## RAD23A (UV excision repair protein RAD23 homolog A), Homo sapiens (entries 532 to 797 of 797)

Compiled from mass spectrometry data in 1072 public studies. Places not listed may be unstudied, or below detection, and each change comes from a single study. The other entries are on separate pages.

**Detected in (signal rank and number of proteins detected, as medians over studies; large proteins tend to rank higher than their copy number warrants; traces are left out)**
A549-ACE2 cells (Homo sapiens with Severe acute respiratory syndrome coronavirus 2); rank 2700 of 5700 (3 studies, 2200 to 3300)
hippocampus; rank 2300 of 4200 (3 studies, 1500 to 2900)
GP2d cells; rank 2800 of 6200 (1 study)
HPAF-II cells; rank 2500 of 4900 (1 study)
perirhinal cortex; rank 2500 of 4900 (1 study)
Huh7 cells (Homo sapiens with Severe acute respiratory syndrome coronavirus 2); rank 3200 of 7600 (1 study)
JJN-3 cells; rank 3300 of 8400 (1 study)
anterior lens capsule; rank 2700 of 5500 (1 study)
cultured breast cell line; rank 3000 of 6900 (1 study)
CD4+CCR6+ T cells; rank 2600 of 5000 (1 study)
NB4 cells; rank 2600 of 4900 (2 studies, 2100 to 3000)
low-grade serous ovarian carcinoma cell lines; rank 2700 of 5500 (1 study)
liver spheroids; rank 2800 of 5900 (1 study)
A375R cells; rank 2700 of 5600 (1 study)
oral squamous cell carcinoma; rank 2500 of 4600 (1 study)
induced pluripotent stem cells; rank 3200 of 7700 (10 studies, middle half 2700 to 3600)
platelets; rank 2300 of 3800 (2 studies, 2100 to 2400)
HFFF-TERT fibroblasts (Homo sapiens with Vaccinia virus); rank 3100 of 6900 (2 studies, 3000 to 3100)
Purkinje cells; rank 2100 of 3400 (1 study)
GAMG cells; rank 3100 of 7000 (2 studies, 2300 to 3900)
A549-hACE2 cells; rank 3000 of 6700 (1 study)
K029A cells; rank 3000 of 6600 (1 study)
451Lu cells; rank 2300 of 4000 (1 study)
epithelial cells; rank 2000 of 2900 (1 study)
SW48 cells; rank 2200 of 3400 (1 study)
H226 cells; rank 2100 of 3100 (1 study)
GSC456 glioblastoma stem cells; rank 3100 of 7000 (1 study)
ACHN cells; rank 2200 of 3400 (1 study)
iPSC-derived neural cells; rank 3400 of 8300 (1 study)
N/TERT-1 keratinocytes; rank 3100 of 6900 (1 study)
A549-ACE2 cells; rank 2800 of 5700 (3 studies, 2400 to 3200)
A549-ACE2 cells (Homo sapiens with Severe acute respiratory syndrome-related coronavirus); rank 2800 of 5700 (1 study)
hESC-derived organoids; rank 3200 of 7200 (1 study)
cardiac fibroblasts; rank 2400 of 3900 (1 study)
fibroblasts (Homo sapiens with Murine respirovirus); rank 3200 of 7300 (1 study)
glioblastoma tumor; rank 2100 of 3100 (1 study)
HFFF-TERT fibroblasts (Homo sapiens with Human betaherpesvirus 5); rank 3200 of 7000 (2 studies, 3100 to 3200)
HSMM-C3 cells; rank 2400 of 4100 (1 study)
iPSC-derived podocytes; rank 2200 of 3400 (1 study)
peripheral blood AML blasts; rank 2800 of 5500 (1 study)
SCC61 cells; rank 2200 of 3300 (1 study)
myoblasts (Homo sapiens with Zika virus); rank 2200 of 3300 (1 study)
fibroblasts; rank 3100 of 6800 (5 studies, 1600 to 3200)
MIA PaCa-2 cells; rank 2900 of 5600 (8 studies, middle half 2100 to 3400)
cancer cell lines; rank 3200 of 6900 (2 studies, 2900 to 3400)
HEL92.1.7 cells; rank 2900 of 5800 (1 study)
embryoid bodies; rank 3300 of 7200 (1 study)
brain organoids (Homo sapiens with Oropouche virus); rank 2800 of 5200 (1 study)
ME-1 cells; rank 2900 of 5800 (1 study)
ERα-CALUX cells; rank 2600 of 4700 (1 study)
A-498 cells; rank 2800 of 5300 (2 studies, 2000 to 3600)
Hs 578T cells; rank 2900 of 5800 (1 study)
H4 cells; rank 2800 of 5100 (1 study)
THP-1 macrophages (Homo sapiens with Vaccinia virus); rank 3300 of 7200 (1 study)
astrocytes (Homo sapiens with Severe acute respiratory syndrome coronavirus 2); rank 2900 of 5600 (1 study)
NCI-H1650 cells; rank 2300 of 3300 (1 study)
white matter; rank 2700 of 4700 (2 studies, 1300 to 4100)
Huh7 cells (Homo sapiens with SARS coronavirus); rank 3200 of 6500 (1 study)
astrocytes (Homo sapiens with Human immunodeficiency virus 1 with Severe acute respiratory syndrome coronavirus 2); rank 3000 of 5600 (1 study)
PEO1 cells; rank 3200 of 6300 (1 study)
hCMEC/D3 cells; rank 3000 of 5500 (2 studies, 1700 to 4300)
granulosa cells; rank 2700 of 4600 (3 studies, 1800 to 2800)
AsPC-1 cells; rank 3000 of 5300 (2 studies, 2600 to 3300)
iPSC-derived midbrain progenitor cells; rank 3300 of 6700 (1 study)
Caco-2 cells (Homo sapiens with Severe acute respiratory syndrome coronavirus 2); rank 2900 of 5200 (3 studies, 2100 to 3300)
A1847 cells; rank 2700 of 4400 (1 study)
C-28/I2 cells; rank 2500 of 3800 (1 study)
right atrial appendage; rank 2600 of 3900 (1 study)
BeWo b30 cells; rank 2600 of 4000 (1 study)
pancreatic duct-like organoids; rank 3000 of 5200 (2 studies, 2800 to 3100)
HCCLM3 cells; rank 3200 of 5800 (1 study)
KG-1 cells; rank 3200 of 6000 (1 study)
RC-K8 cells; rank 3700 of 7800 (1 study)
diffuse intrinsic pontine glioma cells; rank 2700 of 4100 (1 study)
LS174T cells; rank 2900 of 4700 (2 studies, 2200 to 3600)
RPTEC/TERT1 cells; rank 2700 of 4000 (1 study)
SW1990 cells; rank 3600 of 7000 (1 study)
SK-N-BE(2)-C cells; rank 2900 of 4700 (1 study)
NCI-H292 cells; rank 3300 of 6000 (1 study)
embryonic stem cells; rank 3900 of 8100 (4 studies, 2600 to 5500)
kidney tubular epithelial cells; rank 4100 of 9200 (1 study)
SU.86.86 cells; rank 3800 of 7900 (1 study)
RCC4 cells; rank 3400 of 6300 (1 study)
iPSC-derived cardiomyocyte differentiation culture; rank 2900 of 4400 (1 study)
HaCaT cells (Homo sapiens with Human alphaherpesvirus 1); rank 3300 of 5800 (1 study)
iPSC-derived astrocytes; rank 3600 of 6800 (3 studies, 2000 to 3700)
tumor; rank 3500 of 6200 (1 study)
N/TERT keratinocytes; rank 3000 of 4700 (1 study)
pleura; rank 3300 of 5500 (1 study)
retinal pigment epithelium; rank 3800 of 7100 (1 study)
OCI-Ly1 cells; rank 4000 of 7900 (1 study)
vertebra bone marrow; rank 3300 of 5400 (1 study)
stem cell-derived cerebral organoids; rank 3400 of 5600 (1 study)
ovarian clear cell carcinoma cells; rank 3600 of 6100 (1 study)
HMC3 cells; rank 4100 of 8200 (1 study)
SD-1 cells; rank 3500 of 5700 (1 study)
A549 cells (Homo sapiens with Influenza B virus); rank 3300 of 5300 (1 study)
NCI-H1568 cells; rank 3900 of 7200 (1 study)
Huh7 cells (Homo sapiens with MERS coronavirus); rank 3800 of 6900 (1 study)
1BR3-hTERT cells; rank 4000 of 7400 (1 study)
skin organoid epidermis; rank 3900 of 7100 (1 study)
fibroblasts (Homo sapiens with Human betaherpesvirus 5); rank 3900 of 6900 (1 study)
osteosarcoma cells; rank 4000 of 7100 (1 study)
OV81.2 cells; rank 4000 of 7200 (1 study)
HFFF-TERT fibroblasts (Homo sapiens with human cytomegalovirus); rank 3800 of 5800 (1 study)
iPSC-derived myoblasts; rank 3900 of 5700 (1 study)
hippocampal graft (Homo sapiens with Mus musculus); rank 4500 of 7600 (1 study)
MEL202 R625G-DEG cells; rank 4600 of 7900 (1 study)
dermal microvascular endothelial cells; rank 4300 of 6700 (2 studies, 4200 to 4400)
placenta barrier model; rank 4400 of 7000 (1 study)
SaOS-2 cells; rank 4500 of 7000 (1 study)
TIG-3 cells; rank 4500 of 6700 (1 study)
osteoblasts; rank 4700 of 7100 (1 study)
thoracic aorta; rank 4700 of 6800 (1 study)

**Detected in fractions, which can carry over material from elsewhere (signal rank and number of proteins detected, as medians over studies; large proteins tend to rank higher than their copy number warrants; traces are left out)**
red blood cells, membranes; rank 160 of 1100 (1 study)
hemodialysis filter membrane eluate, eluate; rank 270 of 1000 (1 study)
Jurkat cells, extracellular vesicles; rank 640 of 4600 (1 study)
NCI-H2081 cells, culture medium; rank 430 of 1400 (1 study)
hippocampus, lysis buffer extract; rank 830 of 4300 (1 study)
fibroblasts, cytosol; rank 1000 of 6100 (1 study)
LS1034 cells, culture medium; rank 980 of 5700 (1 study)
fibroblasts, cytosol (Homo sapiens with Murine respirovirus); rank 1100 of 5900 (1 study)
retina, lysis buffer extract; rank 940 of 4400 (1 study)
MDA-MB-231 cells, cytosol; rank 980 of 4200 (1 study)
engineered vascular tissue, soluble extract; rank 1400 of 8100 (1 study)
HEK293 cells, cytosol; rank 980 of 3500 (1 study)
colorectal cancer organoids, culture medium; rank 1000 of 3700 (1 study)
SU-DHL-5 cells, chromatin; rank 980 of 3400 (1 study)
IMR-90 cells, soluble fraction; rank 1400 of 7100 (1 study)
SW480 cells, culture medium; rank 1500 of 5100 (1 study)
foreskin fibroblasts, cytoplasm; rank 1700 of 5900 (1 study)

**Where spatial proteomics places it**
cytosol (UniProt gives nucleus); NCI-H2009 cells, Flp-In 293 cells, U2OS cells, SGBS preadipocytes, A549 cells

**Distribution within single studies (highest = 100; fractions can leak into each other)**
haematopoietic and lymphoid cancer cell lines 100, prostate cancer cell lines 87, autonomic ganglia cancer cell lines 66, skin cancer cell lines 59, down to biliary tract cancer cell lines 33
HCC1937 cells 100, HCC1599 cells 72, MDA-MB-468 cells 66, MDA-MB-231 cells 54, down to HCC2157 cells 42
foreskin fibroblasts 100, induced pluripotent stem cells 41, embryoid bodies 40
foreskin fibroblasts 100, embryoid bodies 60, embryonic stem cells 46
OCI-AML5 cells 100, MV4-11 cells 96, Mono-Mac-6 cells 95, ML-2 cells 88, down to SD-1 cells 34
A375 cells 100, SK-MEL-1 cells 65, SH-4 cells 55, G-361 cells 43, down to SK-MEL-3 cells 26
TT cells 100, COR-L24 cells 76, KYSE-270 cells 25, SU.86.86 cells 17
skull 100, vertebra 56, pelvis 34
HCT116 cells 100, RPE1 cells 95, HEK293T cells 76, U2OS cells 42
SNU-387 cells 100, Hep3B cells 65, SNU-182 cells 65, PH5CH hepatocytes 60, down to HepG2 cells 17
PANC-1 cells 100, HPAC cells 87, Panc 10.05 cells 77, MIA PaCa-2 cells 57, down to SW1990 cells 37
PH5CM-LTb1 cells 100, SNU-387 cells 98, PH5CH-LTm cells 87, Hep3B cells 64, down to HepG2 cells 17
NCI-H1975 cells culture medium 100, NCI-H1437 cells culture medium 59, NCI-H23 cells culture medium 46
GIN31 cells membranes 100, GIN8 cells membranes 66, GIN28 cells membranes 48
CaOV3 cells 100, OVSAHO cells 74, SK-OV-3 cells 64, ES-2 cells 45, down to JHOC-5 cells 31
red blood cells 100, reticulocytes 46, bone marrow reticulocytes 26
fractions of neural stem cells: cytosol 100, whole 64, nucleus 37
MDA-MB-231 cells 100, MCF10A cells 61, BT-549 cells 39
fractions of HEK293T cells: whole 100, microsomes 82, REEP5-positive ER membrane vesicles 39
fractions of HEK293T cells: whole 100, microsomes 73, SEC61b-positive ER membrane vesicles 39

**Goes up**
24 h after induction vs uninduced, both DMSO vehicle — chromatin fraction of human BLaER1 cells — 2.2-fold (n=3)
ARDS survivors (3-6 months after admission) vs healthy controls — circulating blood neutrophils from adult humans — 1.5-fold (n=8)
SARS-CoV-2 infection (24 h) vs mock — human Calu-3 cells — 1.7-fold (n=3)
day 43 vs day 0 of differentiation — human cerebral organoids derived from stem cells — 1.7-fold (n=4)
day 70 vs day 0 of differentiation — human cerebral organoids derived from stem cells — 1.9-fold (n=4)
day 120 vs day 0 of differentiation — human cerebral organoids derived from stem cells — 2.1-fold (n=4)
0.1% blood spike-in vs no blood — cerebrospinal fluid from human donors — 39-fold (n=4)
1% blood spike-in vs no blood — cerebrospinal fluid from human donors — 150-fold (n=4)
embryoid body differentiation vs undifferentiated stem cells — embryoid bodies differentiated from human HS980 embryonic stem cells vs human HS980 embryonic stem cells — 1.5-fold (n=3)
polychromatophilic stage vs late basophilic stage — FACS-sorted erythroid cells from in vitro differentiation of human CD34+ hematopoietic stem and progenitor cells — 1.7-fold (n=4)
orthochromatic stage vs polychromatophilic stage — FACS-sorted erythroid cells from in vitro differentiation of human CD34+ hematopoietic stem and progenitor cells — 1.7-fold (n=4)
chronic heat stress 39 °C for 4 days vs 37 °C, Hsp90β knockout — human HEK293T cells — 1.6-fold (n=3)
DMAC1 knockout vs wild type — human HEK293T cells — 1.5-fold (n=3)
ATRA (10 µM, 72 h) vs no ATRA, wild type — human HL-60 cells — 1.6-fold (n=2)
PSTK knockout vs wild type — human HT-1080 cells — 1.5-fold (n=5)
induced hepatocytes vs iPSCs, both control — induced hepatocytes differentiated from human iPSCs in culture vs human induced pluripotent stem cells — 1.9-fold (n=5)
day 1 vs day 0 of neuronal differentiation — H9 human embryonic stem cells differentiating into induced neurons by NGN2 induction — 1.7-fold (n=2)
day 2 vs day 0 of neuronal differentiation — H9 human embryonic stem cells differentiating into induced neurons by NGN2 induction — 1.9-fold (n=2)
day 4 vs day 0 of neuronal differentiation — H9 human embryonic stem cells differentiating into induced neurons by NGN2 induction — 2.1-fold (n=2)
day 6 vs day 0 of neuronal differentiation — H9 human embryonic stem cells differentiating into induced neurons by NGN2 induction — 2.2-fold (n=2); this study has 3 more such comparisons
day 60 vs day 5 of maturation, cTnC D65A mutant — human iPSC-derived cardiomyocytes — 1.8-fold (n=3)
day 3 vs day 0 of doxycycline-induced NGN3 differentiation — human NGN3-inducible iPSC-derived neurons (NGN3m line) differentiated in culture — quantified only in Day 3 (n=3)
ATP6V1E1 knockdown vs non-targeting control — lysosomes isolated by Lyso-IP from human K562 CRISPRi cells (total lysosomal extract) — 1.6-fold (n=3)
chromophobe renal cell carcinoma tumour vs adjacent healthy kidney tissue — adjacent non-tumour kidney tissue from patients with chromophobe renal cell carcinoma — 1.9-fold (n=10)
MDA-MB-231 triple-negative breast cancer cells vs non-tumorigenic MCF-10A cells — human MDA-MB-231 breast cancer cells vs human MCF-10A breast epithelial cells — 1.6-fold (n=9)
erythrocytes vs circulating reticulocytes — human erythrocytes isolated from peripheral blood vs human circulating reticulocytes isolated from peripheral blood — 2.3-fold (n=4)
10 µM TBBPS vs DMSO (8 days) — in vitro differentiated human SGBS adipocytes — 1.7-fold (n=4)
postoperative leakage vs no leakage, day 1 after surgery — postoperative abdominal drain fluid from patients after pancreatic surgery — 2-fold (n=14)
postoperative leakage vs no leakage, day 3 after surgery — postoperative abdominal drain fluid from patients after pancreatic surgery — 2.2-fold (n=14)
TNF plus cycloheximide (24 h) vs before treatment — culture supernatant of human THP-1 cells — 2.1-fold (n=4)
IFN-γ (24 h) vs untreated control at 24 h — human U-2 OS osteosarcoma cells — quantified only in IFN-γ 24 h (n=3)
reconditioning with whole blood vs decellularized — tissue-engineered human veins — 1.5-fold (n=15)

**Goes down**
PRDX6 knockdown vs control siRNA — human A549 lung carcinoma cells — quantified only in Control (n=3)
EBV infection (4 days) vs uninfected — primary B cells isolated from human peripheral blood and cultured — 1.4-fold (n=3)
EBV infection (7 days) vs uninfected — primary B cells isolated from human peripheral blood and cultured — 1.3-fold (n=3)
EBV infection (14 days) vs uninfected — primary B cells isolated from human peripheral blood and cultured — 1.3-fold (n=3)
EBV infection (28 days) vs uninfected — primary B cells isolated from human peripheral blood and cultured — 1.4-fold (n=3)
adipogenic differentiation (14 days) vs undifferentiated — human bone marrow-derived mesenchymal stromal cells expanded in culture — 2.1-fold (n=5)
bone marrow (immature) reticulocytes vs circulating reticulocytes — human bone marrow reticulocytes vs human circulating reticulocytes isolated from peripheral blood — 1.8-fold (n=4)
triple-negative breast tumor vs matched adjacent non-tumor tissue — surgically resected breast tissue from patients with triple-negative breast cancer — 2-fold (n=9)
BT-549 triple-negative breast cancer cells vs non-tumorigenic MCF-10A cells — human BT-549 breast cancer cells vs human MCF-10A breast epithelial cells — 1.6-fold (n=9)
RS-35d (20 µM, 24 h) vs DMSO vehicle — human BxPC-3 pancreatic ductal adenocarcinoma cells — 1.9-fold (n=3)
AAV5 triple transfection (72 h) vs mock transfection — human FreeStyle 293-F (HEK293) suspension cells — 1.7-fold (n=3)
MG132 vs DMSO in cysteine-free medium — human HEK293T cells — 1.6-fold (n=4)
iPSC 201B7 vs parental dermal fibroblasts — human induced pluripotent stem cells 201B7 vs human dermal fibroblasts HDF1388 in culture — 2.2-fold (n=3)
lesional psoriasis skin vs healthy control skin — laser-microdissected inner epidermis (excluding stratum corneum) of human skin biopsies — 1.6-fold (n=8)
JC polyomavirus infection (day 21) vs mock infection — small extracellular vesicles from the supernatant of human iPSC-derived astrocytes — 2-fold (n=4)
day 5 vs day 3 of doxycycline-induced NGN3 differentiation — human NGN3-inducible iPSC-derived neurons (NGN3m line) differentiated in culture — quantified only in Day 3 (n=3)
day 7 of differentiation vs day 0 iPSCs — human Ff-I01 iPSCs differentiated into hepatocyte-like cells in 2D culture — 1.6-fold (n=3)
day 9 of differentiation vs day 0 iPSCs — human Ff-I01 iPSCs differentiated into hepatocyte-like cells in 2D culture — 1.6-fold (n=3)
day 11 of differentiation vs day 0 iPSCs — human Ff-I01 iPSCs differentiated into hepatocyte-like cells in 2D culture — 1.6-fold (n=3)
day 13 of differentiation vs day 0 iPSCs — human Ff-I01 iPSCs differentiated into hepatocyte-like cells in 2D culture — 1.5-fold (n=3)
day 17 of differentiation vs day 0 iPSCs — human Ff-I01 iPSCs differentiated into hepatocyte-like cells in 2D culture — 2-fold (n=2)
palbociclib (7 days) vs DMSO, in serum-containing medium — human MDA-MB-231 breast cancer cells — 1.4-fold (n=2)
Zika virus Pf13 (48 h) vs mock-infected — human primary myoblasts from quadriceps muscle — quantified only in Mock 48 h (n=3)
day 18 vs day 0 of neuronal induction, 3D culture — human ReNcell neural stem cells differentiated into neurons — 1.6-fold (n=2)
palbociclib alone (enlarged) vs palbociclib plus Torin1 for 6 days — human RPE1 cells arrested in G1 with palbociclib — 1.4-fold (n=3)
TNF plus Smac mimetic plus IDN-6556 (7 h) vs untreated — culture supernatant of human U937 cells — 1.7-fold (n=4)

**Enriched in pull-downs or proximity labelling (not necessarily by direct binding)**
RPN11-tag pull-down vs untagged wild-type control, both crosslinked — streptavidin pull-downs from human HCT116 cells — 13-fold (n=2)
biotin-tagged PSMB4 pull-down vs untagged wild-type control, both crosslinked — streptavidin pull-downs from in situ SDA-photo-crosslinked human HCT116 cells — quantified only in PSMB4 tagged (n=3)
mature ISG15 bait vs eDHFR bait, both with interferon-α for 24 h — anti-FLAG Virotrap particle pull-downs from human HEK293T cells — 4.7-fold (n=4)
non-conjugatable ISG15 bait vs eDHFR bait, both with interferon-α for 24 h — anti-FLAG Virotrap particle pull-downs from human HEK293T cells — 4.6-fold (n=4)
ISG15 precursor bait vs eDHFR bait, both with interferon-α for 24 h — anti-FLAG Virotrap particle pull-downs from human HEK293T cells — 4.7-fold (n=4)
ubiquitin pull-down vs empty beads — Strep-Tactin pull-downs from human HEK293T cell lysate — 60-fold (n=3)
Strep-tagged ubiquitin pull-down vs empty beads — Strep-Tactin pull-downs from human HEK293T whole cell extract — 4-fold (n=3)
UBXN6 full-length pull-down vs eDHFR control — Virotrap particle anti-FLAG pull-downs from human HEK293T cells — quantified only in UBXN6 full-length (n=3)
HBc-HA pull-down vs empty vector control pull-down — anti-HA pull-downs from human HepG2-NTCP cells transfected with empty vector or HA-tagged hepatitis B virus core protein — quantified only in HBc-HA (n=3)
XPC bait pull-down vs no-bait control, both etoposide-treated — anti-FLAG pull-downs from human MCF10A cells — quantified only in XPC (n=3)
XPC bait pull-down vs no-bait control, both etoposide-treated — anti-FLAG pull-downs from human MDA-MB-231 cells — 3400-fold (n=3)
Menin-GFP pull-down vs control beads, untreated — anti-GFP pull-downs from nuclear extracts of human MOLM13 cells expressing Menin-GFP — quantified only in Menin-GFP (n=2)
Menin-GFP pull-down vs control agarose beads, VTP-50469 treated cells — nuclear extract pull-downs from human MV4-11 cells expressing doxycycline-induced Menin-GFP — quantified only in VTP Menin-GFP (n=3)

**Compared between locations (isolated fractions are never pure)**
primary adipocytes vs stromal vascular fraction — Homo sapiens — 1.6-fold higher (n=7)
anion exchange late peak vs early peak — guanidine-HCl extracts of thoracic aortic aneurysm tissue from patients — quantified only in AEX early peak (n=3)
nucleus vs cytosol, resting cells — Homo sapiens CD4+ T cells — 2.9-fold lower (n=3)
membrane/organelle fraction vs cytosol, resting cells — Homo sapiens CD4+ T cells — 3-fold lower (n=3)
isolated cerebral vessels vs bulk cortical tissue — cortical brain tissue of healthy adult humans — 6.1-fold lower (n=4)
nucleus vs cytoplasm in mock-infected cells — Homo sapiens cultured cells — 11-fold lower (n=4)
fibroblasts vs iPSCs — Homo sapiens — 2.4-fold higher (n=3)
foreskin fibroblasts vs H9 embryonic stem cells — Homo sapiens — 2.2-fold higher (n=3)
nuclear vs cytoplasmic fraction, mock-infected — Homo sapiens foreskin fibroblasts — 12-fold lower (n=3)
red HAVOC partition vs bulk section — FFPE IDH-wild-type glioblastoma tissue sections — 1.5-fold lower (n=3)
HCT116 vs HCT15 cells, both with BSA vehicle — Homo sapiens — 2-fold higher (n=6)
microsomes vs cell lysate — human HEK293T cells expressing cleavable epitope-tagged SEC61b — 1.4-fold lower (n=3)
HepG2 cells vs PH5CH hepatocytes — Homo sapiens — 3.5-fold lower (n=3)
hiPS cells vs HEK293 cells, both carrying inducible KRAB-dCas9 — Homo sapiens — 5-fold lower (n=3)
KURAMOCHI vs OVSAHO cells — Homo sapiens — 1.7-fold lower (n=6)
KURAMOCHI vs CAOV3 cells — Homo sapiens — 2.3-fold lower (n=6)
liver sinusoidal endothelial cells vs hepatocytes — Homo sapiens — 2.2-fold higher (n=3)
blood vessels vs alveoli — laser-microdissected formalin-fixed paraffin-embedded lung sections from people with idiopathic pulmonary fibrosis — 2.2-fold higher (n=3)
nucleus vs cytosol — human neural stem cells — 2.3-fold lower (n=4)
red blood cells vs dermal interstitial fluid — Homo sapiens — 21-fold higher (n=5)
RKO cells vs iPSCs — Homo sapiens — 1.3-fold higher (n=3)
SCC-25 cells vs HSC-6 cells — Homo sapiens — 15-fold higher (n=3)
skull vs pelvis — Homo sapiens — 2.7-fold higher (n=15)
visceral vs subcutaneous adipose tissue — Homo sapiens — 1.6-fold lower (n=32)
whole adipose tissue vs stromal vascular fraction — Homo sapiens — 1.7-fold higher (n=7)
white matter vs cortex in control brain — laser-microdissected formalin-fixed post-mortem human brain tissue — 2.5-fold higher (n=3)

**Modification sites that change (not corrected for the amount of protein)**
K78 ubiquitination (GlyGly-lysine) (P54725): TRAF7 knockdown vs GFP shRNA control — human meningeal cells derived from primary cells, cultured in vitro — 4.7-fold higher (n=3)
S102 phosphorylation (P54725): 10% serum (10 min) vs untreated — human HaCaT cells — 47-fold lower (n=4)
S123 phosphorylation (P54725): CT45 siRNA vs control siRNA, untreated — human 59M ovarian cancer cells — 2.7-fold lower (n=4)
S123 phosphorylation (P54725): Salmonella infection (2 h) vs uninfected — human HCT116 cells — 2-fold higher (n=3)
S123 phosphorylation (P54725): Salmonella infection for 2 h vs 30 min — human HCT116 cells — 1.6-fold higher (n=3)
S123 phosphorylation (P54725): USP7 inhibitor (2 h) vs untreated — human retinal pigment epithelial cells — 1.4-fold higher (n=3)
S123 phosphorylation (P54725): 2 µM rosiglitazone vs solvent control — differentiated human SGBS adipocytes at day 12 — 1.5-fold higher (n=4)
S123 phosphorylation (P54725): differentiated adipocytes (solvent) vs preadipocytes — differentiated human SGBS adipocytes at day 12 vs human SGBS preadipocytes — 1.7-fold lower (n=4)
S123 phosphorylation (P54725): lipid-tethered Siglec-9 glycopolypeptide vs vehicle, both with LPS for 5 min — CMAS knockout THP-1 macrophages stimulated with LPS — 2.9-fold higher (n=3)
S125 phosphorylation (P54725): CT45 siRNA vs control siRNA, untreated — human 59M ovarian cancer cells — 1.7-fold lower (n=4)
S125 phosphorylation (P54725): orthochromatic stage vs polychromatophilic stage — FACS-sorted erythroid cells from in vitro differentiation of human CD34+ hematopoietic stem and progenitor cells — 4.8-fold higher (n=4)
S125 phosphorylation (P54725): lipid-tethered Siglec-9 glycopolypeptide vs vehicle, both with LPS for 5 min — CMAS knockout THP-1 macrophages stimulated with LPS — 2.3-fold higher (n=3)
S357 phosphorylation (P54725): orthochromatic stage vs polychromatophilic stage — FACS-sorted erythroid cells from in vitro differentiation of human CD34+ hematopoietic stem and progenitor cells — 5.7-fold higher (n=4)
S92 phosphorylation (P54725): 10% serum (10 min) vs untreated — human cardiac myocytes (HCM) in culture — 1.9-fold higher (n=4)
T224 phosphorylation (P54725): 2 µM rosiglitazone vs solvent control — differentiated human SGBS adipocytes at day 12 — 2.2-fold lower (n=4)
T94 phosphorylation (P54725): 10% serum (10 min) vs untreated — human cardiac myocytes (HCM) in culture — 51-fold higher (n=4)
T94 phosphorylation (P54725): additional 10% serum (10 min) vs untreated — human SU-DHL-4 cells — 380-fold lower (n=4)